== Os08g0176800 (Os08g0176800 protein) in Oryza sativa ==

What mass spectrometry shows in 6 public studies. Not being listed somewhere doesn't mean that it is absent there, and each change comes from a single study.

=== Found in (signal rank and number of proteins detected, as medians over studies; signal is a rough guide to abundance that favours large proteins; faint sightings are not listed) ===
• cultured cells | rank 1200 of 1900 (1 study)
• shoot (Oryza sativa with Rhizoctonia solani) | rank 2200 of 4300 (1 study)
• shoot | rank 2200 of 4300 (1 study)
• seedling | rank 2200 of 4200 (1 study)
• seed | rank 4100 of 6000 (1 study)
• leaf | rank 5100 of 7800 (3 studies, 3100 to 5200)